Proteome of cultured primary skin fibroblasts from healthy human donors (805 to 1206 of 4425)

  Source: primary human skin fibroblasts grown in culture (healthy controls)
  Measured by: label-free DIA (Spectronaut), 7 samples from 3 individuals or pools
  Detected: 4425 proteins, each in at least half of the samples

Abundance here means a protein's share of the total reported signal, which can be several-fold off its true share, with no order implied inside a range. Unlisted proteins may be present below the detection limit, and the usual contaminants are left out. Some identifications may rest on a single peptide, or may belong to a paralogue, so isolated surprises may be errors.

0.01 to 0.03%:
  ABI1 – Abl interactor 1
  ACAT1 – Acetyl-CoA acetyltransferase, mitochondrial
  ACBD3 – Golgi resident protein GCP60
  ACTG1 – Actin, cytoplasmic 2
  ADD1 – Alpha-adducin
  ADK – Adenosine kinase
  ADRM1 – Proteasomal ubiquitin receptor ADRM1
  AHSA1 – Activator of 90 kDa heat shock protein ATPase homolog 1
  AIMP1 – Aminoacyl tRNA synthase complex-interacting multifunctional protein 1
  AK1 – Adenylate kinase isoenzyme 1
  AK3 – GTP:AMP phosphotransferase AK3, mitochondrial
  AKR1A1 – Aldo-keto reductase family 1 member A1
  ALDH18A1 – Delta-1-pyrroline-5-carboxylate synthase
  ALDH1A3 – Retinaldehyde dehydrogenase 3
  ALDH2 – Aldehyde dehydrogenase, mitochondrial
  ALYREF – THO complex subunit 4
  ANP32A – Acidic leucine-rich nuclear phosphoprotein 32 family member A
  AP1B1 – AP-1 complex subunit beta-1
  AP1G1 – AP-1 complex subunit gamma-1
  AP1M1 – AP-1 complex subunit mu-1
  AP3B1 – AP-3 complex subunit beta-1
  API5 – Apoptosis inhibitor 5
  APPL2 – DCC-interacting protein 13-beta
  ARGLU1 – Arginine and glutamate-rich protein 1
  ARHGEF2 – Rho guanine nucleotide exchange factor 2
  ARHGEF7 – Rho guanine nucleotide exchange factor 7
  ARL1 – ADP-ribosylation factor-like protein 1
  ARL3 – ADP-ribosylation factor-like protein 3
  ARPC1A – Actin-related protein 2/3 complex subunit 1A
  ASS1 – Argininosuccinate synthase
  ATP5F1D – ATP synthase F(1) complex subunit delta, mitochondrial
  ATP6V1A – V-type proton ATPase catalytic subunit A
  BAG2 – BAG family molecular chaperone regulator 2
  BAX – Apoptosis regulator BAX
  BCAR1 – Breast cancer anti-estrogen resistance protein 1
  BCAT1 – Branched-chain-amino-acid aminotransferase, cytosolic
  C11orf68 – UPF0696 protein C11orf68
  C1QBP – Complement component 1 Q subcomponent-binding protein, mitochondrial
  CAD – Multifunctional protein CAD
  CAMK2D – Calcium/calmodulin-dependent protein kinase type II subunit delta
  CAPNS1 – Calpain small subunit 1
  CAPRIN1 – Caprin-1
  CAPZA2 – F-actin-capping protein subunit alpha-2
  CARM1 – Histone-arginine methyltransferase CARM1
  CARS1 – Cysteine--tRNA ligase, cytoplasmic
  CAST – Calpastatin
  CAT – Catalase
  CC2D1B – Coiled-coil and C2 domain-containing protein 1B
  CCAR2 – Cell cycle and apoptosis regulator protein 2
  CCN1 – CCN family member 1
  CDH13 – Cadherin-13
  CDIPT – CDP-diacylglycerol--inositol 3-phosphatidyltransferase
  CDV3 – Protein CDV3 homolog
  CEPT1 – Choline/ethanolaminephosphotransferase 1
  CERCAM – Inactive glycosyltransferase 25 family member 3
  CFL2 – Cofilin-2
  CHMP2A – Charged multivesicular body protein 2a
  CHMP2B – Charged multivesicular body protein 2b
  CHMP4B – Charged multivesicular body protein 4b
  CIRBP – Cold-inducible RNA-binding protein
  CISD2 – CDGSH iron-sulfur domain-containing protein 2
  CKB – Creatine kinase B-type
  CLEC16A – Protein CLEC16A
  CMPK1 – UMP-CMP kinase
  COLEC12 – Collectin-12
  COPE – Coatomer subunit epsilon
  COPG2 – Coatomer subunit gamma-2
  COPS5 – COP9 signalosome complex subunit 5
  COPS8 – COP9 signalosome complex subunit 8
  COPZ1 – Coatomer subunit zeta-1
  COPZ2 – Coatomer subunit zeta-2
  COQ9 – Ubiquinone biosynthesis protein COQ9, mitochondrial
  COX5A – Cytochrome c oxidase subunit 5A, mitochondrial
  COX7A2 – Cytochrome c oxidase subunit 7A2, mitochondrial
  CPNE1 – Copine-1
  CPNE3 – Copine-3
  CRABP2 – Cellular retinoic acid-binding protein 2
  CRIP2 – Cysteine-rich protein 2
  CRYZ – Quinone oxidoreductase
  CSDE1 – Cold shock domain-containing protein E1
  CSRP1 – Cysteine and glycine-rich protein 1
  CTNNB1 – Catenin beta-1
  CTNND1 – Catenin delta-1
  CTSL – Procathepsin L
  CYB5B – Cytochrome b5 type B
  CYB5R1 – NADH-cytochrome b5 reductase 1
  CYC1 – Cytochrome c1, heme protein, mitochondrial
  CYFIP1 – Cytoplasmic FMR1-interacting protein 1
  CYP20A1 – Cytochrome P450 20A1
  DDAH2 – Putative hydrolase DDAH2
  DDX3X – ATP-dependent RNA helicase DDX3X
  DDX46 – Probable ATP-dependent RNA helicase DDX46
  DEK – Protein DEK
  DENR – Density-regulated protein
  DERL1 – Derlin-1
  DHCR24 – Delta(24)-sterol reductase
  DHRS7 – Dehydrogenase/reductase SDR family member 7
  DNAJA2 – DnaJ homolog subfamily A member 2
  DNAJB11 – DnaJ homolog subfamily B member 11
  DNM1L – Dynamin-1-like protein
  DPYSL5 – Dihydropyrimidinase-related protein 5
  DRAP1 – Dr1-associated corepressor
  DYNC1LI1 – Cytoplasmic dynein 1 light intermediate chain 1
  DYNC1LI2 – Cytoplasmic dynein 1 light intermediate chain 2
  EBNA1BP2 – Probable rRNA-processing protein EBP2
  ECH1 – Delta(3,5)-Delta(2,4)-dienoyl-CoA isomerase, mitochondrial
  ECI1 – Enoyl-CoA delta isomerase 1, mitochondrial
  EDF1 – Endothelial differentiation-related factor 1
  EEA1 – Early endosome antigen 1
  EFHD2 – EF-hand domain-containing protein D2
  EFL1 – Elongation factor-like GTPase 1
  EFTUD2 – 116 kDa U5 small nuclear ribonucleoprotein component
  EHD4 – EH domain-containing protein 4
  EIF2A – Eukaryotic translation initiation factor 2A
  EIF2S3 – Eukaryotic translation initiation factor 2 subunit 3
  EIF3A – Eukaryotic translation initiation factor 3 subunit A
  EIF3I – Eukaryotic translation initiation factor 3 subunit I
  EIF3L – Eukaryotic translation initiation factor 3 subunit L
  EIF4G2 – Eukaryotic translation initiation factor 4 gamma 2
  EIF5B – Eukaryotic translation initiation factor 5B
  EMILIN1 – EMILIN-1
  ENG – Endoglin
  EPB41L2 – Band 4.1-like protein 2
  EPS8L2 – Epidermal growth factor receptor kinase substrate 8-like protein 2
  ERG28 – Ergosterol biosynthetic protein 28 homolog
  ERLIN1 – Erlin-1
  ESYT2 – Extended synaptotagmin-2
  ETHE1 – Persulfide dioxygenase ETHE1, mitochondrial
  FABP5 – Fatty acid-binding protein 5
  FAF2 – FAS-associated factor 2
  FAM120A – Constitutive coactivator of PPAR-gamma-like protein 1
  FAM98A – Protein FAM98A
  FDPS – Farnesyl pyrophosphate synthase
  FLII – Protein flightless-1 homolog
  FUBP3 – Far upstream element-binding protein 3
  FXR1 – RNA-binding protein FXR1
  GDI1 – Rab GDP dissociation inhibitor alpha
  GFUS – GDP-L-fucose synthase
  GLB1 – Beta-galactosidase
  GLOD4 – Glyoxalase domain-containing protein 4
  GLRX3 – Glutaredoxin-3
  GMFB – Glia maturation factor beta
  GMPS – GMP synthase [glutamine-hydrolyzing]
  GNA11 – Guanine nucleotide-binding protein subunit alpha-11
  GNAI3 – Guanine nucleotide-binding protein G(i) subunit alpha-3
  GPC1 – Glypican-1
  GPD2 – Glycerol-3-phosphate dehydrogenase, mitochondrial
  GPNMB – Transmembrane glycoprotein NMB
  GPS1 – COP9 signalosome complex subunit 1
  GRHPR – Glyoxylate reductase/hydroxypyruvate reductase
  GSPT1 – Eukaryotic peptide chain release factor GTP-binding subunit ERF3A
  GSR – Glutathione reductase, mitochondrial
  GYG1 – Glycogenin-1
  HACD2 – Very-long-chain (3R)-3-hydroxyacyl-CoA dehydratase 2
  HADH – Hydroxyacyl-coenzyme A dehydrogenase, mitochondrial
  HEXA – Beta-hexosaminidase subunit alpha
  HGS – Hepatocyte growth factor-regulated tyrosine kinase substrate
  HNRNPAB – Heterogeneous nuclear ribonucleoprotein A/B
  HNRNPR – Heterogeneous nuclear ribonucleoprotein R
  HOOK3 – Protein Hook homolog 3
  HPRT1 – Hypoxanthine-guanine phosphoribosyltransferase
  HSD17B10 – 3-hydroxyacyl-CoA dehydrogenase type-2
  HSPH1 – Heat shock protein 105 kDa
  IDH3A – Isocitrate dehydrogenase [NAD] subunit alpha, mitochondrial
  IGFBP3 – Insulin-like growth factor-binding protein 3
  ISLR – Immunoglobulin superfamily containing leucine-rich repeat protein
  ITGA4 – Integrin alpha-4
  ITGA5 – Integrin alpha-5
  JPT2 – Jupiter microtubule associated homolog 2
  JUP – Junction plakoglobin
  KLC1 – Kinesin light chain 1
  KRTCAP2 – Dolichyl-diphosphooligosaccharide--protein glycosyltransferase subunit KCP2
  LAMC1 – Laminin subunit gamma-1
  LANCL1 – Glutathione S-transferase LANCL1
  LARP1 – La-related protein 1
  LMCD1 – LIM and cysteine-rich domains protein 1
  LMF2 – Lipase maturation factor 2
  LNPEP – Leucyl-cystinyl aminopeptidase
  LONP1 – Lon protease homolog, mitochondrial
  LPXN – Leupaxin
  LRPAP1 – Alpha-2-macroglobulin receptor-associated protein
  LSM3 – U6 snRNA-associated Sm-like protein LSm3
  LSM6 – U6 snRNA-associated Sm-like protein LSm6
  LSS – Lanosterol synthase
  MAGT1 – Dolichyl-diphosphooligosaccharide--protein glycosyltransferase subunit MAGT1
  MAPK3 – Mitogen-activated protein kinase 3
  MAPRE1 – Microtubule-associated protein RP/EB family member 1
  MARS1 – Methionine--tRNA ligase, cytoplasmic
  MAT2B – Methionine adenosyltransferase 2 subunit beta
  MBOAT7 – Membrane-bound acylglycerophosphatidylinositol O-acyltransferase MBOAT7
  MCFD2 – Multiple coagulation factor deficiency protein 2
  MCTS1 – Malignant T-cell-amplified sequence 1
  MESD – LRP chaperone MESD
  MFGE8 – Lactadherin
  MGST2 – Microsomal glutathione S-transferase 2
  MLEC – Malectin
  MSRB3 – Methionine-R-sulfoxide reductase B3
  MTCH1 – Mitochondrial carrier homolog 1
  MTCH2 – Mitochondrial carrier homolog 2
  MTHFD1L – Monofunctional C1-tetrahydrofolate synthase, mitochondrial
  MXRA8 – Matrix remodeling-associated protein 8
  MYH10 – Myosin-10
  NAMPT – Nicotinamide phosphoribosyltransferase
  NAPA – Alpha-soluble NSF attachment protein
  NCEH1 – Neutral cholesterol ester hydrolase 1
  NCSTN – Nicastrin
  NDRG1 – Protein NDRG1
  NDUFA13 – NADH dehydrogenase [ubiquinone] 1 alpha subcomplex subunit 13
  NDUFA4 – Cytochrome c oxidase subunit NDUFA4
  NDUFA9 – NADH dehydrogenase [ubiquinone] 1 alpha subcomplex subunit 9, mitochondrial
  NDUFB10 – NADH dehydrogenase [ubiquinone] 1 beta subcomplex subunit 10
  NDUFB4 – NADH dehydrogenase [ubiquinone] 1 beta subcomplex subunit 4
  NDUFV1 – NADH dehydrogenase [ubiquinone] flavoprotein 1, mitochondrial
  NDUFV2 – NADH dehydrogenase [ubiquinone] flavoprotein 2, mitochondrial
  NEDD8 – Ubiquitin-like protein NEDD8
  NEK7 – Serine/threonine-protein kinase Nek7
  NIBAN1 – Protein Niban 1
  NME1 – Nucleoside diphosphate kinase A
  NMT1 – Glycylpeptide N-tetradecanoyltransferase 1
  NOP56 – Nucleolar protein 56
  NQO2 – Ribosyldihydronicotinamide dehydrogenase [quinone]
  NUDC – Nuclear migration protein nudC
  NUDT21 – Cleavage and polyadenylation specificity factor subunit 5
  OCIAD1 – OCIA domain-containing protein 1
  OLA1 – Obg-like ATPase 1
  OSTC – Oligosaccharyltransferase complex subunit OSTC
  OTUB1 – Ubiquitin thioesterase OTUB1
  P3H3 – Prolyl 3-hydroxylase 3
  P3H4 – Endoplasmic reticulum protein SC65
  PABPC1 – Polyadenylate-binding protein 1
  PACSIN2 – Protein kinase C and casein kinase substrate in neurons protein 2
  PAFAH1B2 – Platelet-activating factor acetylhydrolase IB subunit alpha2
  PAICS – Bifunctional phosphoribosylaminoimidazole carboxylase/phosphoribosylaminoimidazole succinocarboxamide synthetase
  PAPSS1 – Bifunctional 3'-phosphoadenosine 5'-phosphosulfate synthase 1
  PAPSS2 – Bifunctional 3'-phosphoadenosine 5'-phosphosulfate synthase 2
  PARK7 – Parkinson disease protein 7
  PCYOX1 – Prenylcysteine oxidase 1
  PDAP1 – 28 kDa heat- and acid-stable phosphoprotein
  PDCD10 – Programmed cell death protein 10
  PDGFRB – Platelet-derived growth factor receptor beta
  PDLIM5 – PDZ and LIM domain protein 5
  PEA15 – Astrocytic phosphoprotein PEA-15
  PEPD – Xaa-Pro dipeptidase
  PGM3 – Phosphoacetylglucosamine mutase
  PICALM – Phosphatidylinositol-binding clathrin assembly protein
  PITRM1 – Presequence protease, mitochondrial
  PNPO – Pyridoxine-5'-phosphate oxidase
  PODXL – Podocalyxin
  POR – NADPH--cytochrome P450 reductase
  PPA1 – Inorganic pyrophosphatase
  PPIF – Peptidyl-prolyl cis-trans isomerase F, mitochondrial
  PPP1CB – Serine/threonine-protein phosphatase PP1-beta catalytic subunit
  PPP1CC – Serine/threonine-protein phosphatase PP1-gamma catalytic subunit
  PRKAR1A – cAMP-dependent protein kinase type I-alpha regulatory subunit
  PRMT5 – Protein arginine N-methyltransferase 5
  PRPF8 – Pre-mRNA-processing-splicing factor 8
  PRPS1 – Ribose-phosphate pyrophosphokinase 1
  PRR14L – Protein PRR14L
  PSMB3 – Proteasome subunit beta type-3
  PSMC3 – 26S proteasome regulatory subunit 6A
  PSMC5 – 26S proteasome regulatory subunit 8
  PSMC6 – 26S proteasome regulatory subunit 10B
  PSMD1 – 26S proteasome non-ATPase regulatory subunit 1
  PSMD12 – 26S proteasome non-ATPase regulatory subunit 12
  PSMD14 – 26S proteasome non-ATPase regulatory subunit 14
  PSMD9 – 26S proteasome non-ATPase regulatory subunit 9
  PSPH – Phosphoserine phosphatase
  RAB11B – Ras-related protein Rab-11B
  RAB13 – Ras-related protein Rab-13
  RAB1A – Ras-related protein Rab-1A
  RAB1B – Ras-related protein Rab-1B
  RAB32 – Ras-related protein Rab-32
  RAB5A – Ras-related protein Rab-5A
  RAI14 – Ankycorbin
  RALA – Ras-related protein Ral-A
  RANGAP1 – Ran GTPase-activating protein 1
  RBM8A – RNA-binding protein 8A
  RBMX – RNA-binding motif protein, X chromosome
  RDH11 – Retinol dehydrogenase 11
  RECK – Reversion-inducing cysteine-rich protein with Kazal motifs
  RHEB – GTP-binding protein Rheb
  RHOA – Transforming protein RhoA
  RHOG – Rho-related GTP-binding protein RhoG
  RIC8A – Chaperone Ric-8A
  RNPEP – Aminopeptidase B
  RPL13A – Large ribosomal subunit protein uL13
  RPL37A – Large ribosomal subunit protein eL43
  RPS27 – Small ribosomal subunit protein eS27
  RRAS2 – Ras-related protein R-Ras2
  RSL1D1 – Ribosomal L1 domain-containing protein 1
  RTCB – RNA-splicing ligase RtcB homolog
  SAMM50 – Sorting and assembly machinery component 50 homolog
  SARNP – SAP domain-containing ribonucleoprotein
  SCCPDH – Saccharopine dehydrogenase-like oxidoreductase
  SCFD1 – Sec1 family domain-containing protein 1
  SDF4 – 45 kDa calcium-binding protein
  SDHA – Succinate dehydrogenase [ubiquinone] flavoprotein subunit, mitochondrial
  SEC13 – Protein SEC13 homolog
  SEC24C – Protein transport protein Sec24C
  SEC24D – Protein transport protein Sec24D
  SEC63 – Translocation protein SEC63 homolog
  SERBP1 – SERPINE1 mRNA-binding protein 1
  SERPINB2 – Plasminogen activator inhibitor 2
  SET – Protein SET
  SF3A1 – Splicing factor 3A subunit 1
  SF3A3 – Splicing factor 3A subunit 3
  SGCB – Beta-sarcoglycan
  SH3GL1 – Endophilin-A2
  SLC16A3 – Monocarboxylate transporter 4
  SLC35B2 – Adenosine 3'-phospho 5'-phosphosulfate transporter 1
  SLIRP – SRA stem-loop-interacting RNA-binding protein, mitochondrial
  SNRNP200 – U5 small nuclear ribonucleoprotein 200 kDa helicase
  SNRPC – U1 small nuclear ribonucleoprotein C
  SNRPD2 – Small nuclear ribonucleoprotein Sm D2
  SNRPE – Small nuclear ribonucleoprotein E
  SNRPF – Small nuclear ribonucleoprotein F
  SNTB2 – Beta-2-syntrophin
  SNX1 – Sorting nexin-1
  SNX12 – Sorting nexin-12
  SNX6 – Sorting nexin-6
  SRI – Sorcin
  SRP14 – Signal recognition particle 14 kDa protein
  SRP68 – Signal recognition particle subunit SRP68
  SRP72 – Signal recognition particle subunit SRP72
  SRPRB – Signal recognition particle receptor subunit beta
  SRSF2 – Serine/arginine-rich splicing factor 2
  SRSF9 – Serine/arginine-rich splicing factor 9
  SSB – Lupus La protein
  SSR3 – Translocon-associated protein subunit gamma
  SSRP1 – FACT complex subunit SSRP1
  STAU1 – Double-stranded RNA-binding protein Staufen homolog 1
  STOM – Stomatin
  STRAP – Serine-threonine kinase receptor-associated protein
  STT3B – Dolichyl-diphosphooligosaccharide--protein glycosyltransferase subunit STT3B
  STUB1 – E3 ubiquitin-protein ligase CHIP
  STX7 – Syntaxin-7
  STXBP3 – Syntaxin-binding protein 3
  SUCLA2 – Succinate--CoA ligase [ADP-forming] subunit beta, mitochondrial
  SUGT1 – Protein SGT1 homolog
  SUMO1 – Small ubiquitin-related modifier 1
  SUN2 – SUN domain-containing protein 2
  SUPT16H – FACT complex subunit SPT16
  SURF4 – Surfeit locus protein 4
  SWAP70 – Switch-associated protein 70
  SYNJ2BP – Synaptojanin-2-binding protein
  TAPBP – Tapasin
  TARDBP – TAR DNA-binding protein 43
  TAX1BP3 – Tax1-binding protein 3
  TBC1D15 – TBC1 domain family member 15
  TBCA – Tubulin-specific chaperone A
  TCIRG1 – V-type proton ATPase 116 kDa subunit a 3
  TECR – Very-long-chain enoyl-CoA reductase
  TFRC – Transferrin receptor protein 1
  THRAP3 – Thyroid hormone receptor-associated protein 3
  TIMP1 – Metalloproteinase inhibitor 1
  TIMP3 – Metalloproteinase inhibitor 3
  TMBIM1 – Protein lifeguard 3
  TMCO1 – Calcium load-activated calcium channel
  TMED2 – Transmembrane emp24 domain-containing protein 2
  TMED5 – Transmembrane emp24 domain-containing protein 5
  TMED7 – Transmembrane emp24 domain-containing protein 7
  TMEM165 – Putative divalent cation/proton antiporter TMEM165
  TMPO – Lamina-associated polypeptide 2, isoforms beta/gamma
  TNKS1BP1 – 182 kDa tankyrase-1-binding protein
  TNPO1 – Transportin-1
  TNS1 – Tensin-1
  TOMM40 – Mitochondrial import receptor subunit TOM40 homolog
  TPP2 – Tripeptidyl-peptidase 2
  TRAM1 – Translocating chain-associated membrane protein 1
  TRAP1 – Heat shock protein 75 kDa, mitochondrial
  TRIM28 – Transcription intermediary factor 1-beta
  TTN – Titin
  TUBB3 – Tubulin beta-3 chain
  TUBB4A – Tubulin beta-4A chain
  TWF1 – Twinfilin-1
  TWF2 – Twinfilin-2
  TXNDC17 – Thioredoxin domain-containing protein 17
  TXNL1 – Thioredoxin-like protein 1
  UBA2 – SUMO-activating enzyme subunit 2
  UBE2I – SUMO-conjugating enzyme UBC9
  UBE2M – NEDD8-conjugating enzyme Ubc12
  UBE2O – (E3-independent) E2 ubiquitin-conjugating enzyme
  UBE2V2 – Ubiquitin-conjugating enzyme E2 variant 2
  UFL1 – E3 UFM1-protein ligase 1
  UFM1 – Ubiquitin-fold modifier 1
  UPF1 – Regulator of nonsense transcripts 1
  UQCRB – Cytochrome b-c1 complex subunit 7
  UQCRC2 – Cytochrome b-c1 complex subunit 2, mitochondrial
  USP5 – Ubiquitin carboxyl-terminal hydrolase 5
  UTRN – Utrophin
  VAMP3 – Vesicle-associated membrane protein 3
  VARS1 – Valine--tRNA ligase
  VASP – Vasodilator-stimulated phosphoprotein
  VPS29 – Vacuolar protein sorting-associated protein 29
  VPS4B – Vacuolar protein sorting-associated protein 4B
  WARS1 – Tryptophan--tRNA ligase, cytoplasmic
  XPOT – Exportin-T
  YBX3 – Y-box-binding protein 3
  YIF1B – Protein YIF1B
  YIPF5 – Protein YIPF5
  ZFPL1 – Zinc finger protein-like 1
  ZMPSTE24 – CAAX prenyl protease 1 homolog